## Trypanosoma cruzi C4B63_141g33, Putative trans-sialidase, Group I

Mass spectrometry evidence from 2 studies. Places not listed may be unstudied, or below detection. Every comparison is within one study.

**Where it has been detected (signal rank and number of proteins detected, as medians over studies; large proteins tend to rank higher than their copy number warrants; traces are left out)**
* trypomastigotes; #85 of 2300 (1 study)
* cultured cells; #1100 of 3300 (1 study)

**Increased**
* cell-derived trypomastigotes vs epimastigotes [Trypanosoma cruzi Sylvio X10 cell culture-derived trypomastigotes from infected H9-C2 cardiomyocyte cultures vs Trypanosoma cruzi Sylvio X10 epimastigotes from axenic culture]: 5.6× (n=4)

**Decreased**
* metacyclic trypomastigotes vs epimastigotes [Trypanosoma cruzi Sylvio X10 metacyclic trypomastigotes purified from culture vs Trypanosoma cruzi Sylvio X10 epimastigotes from axenic culture]: 1.3× (n=4)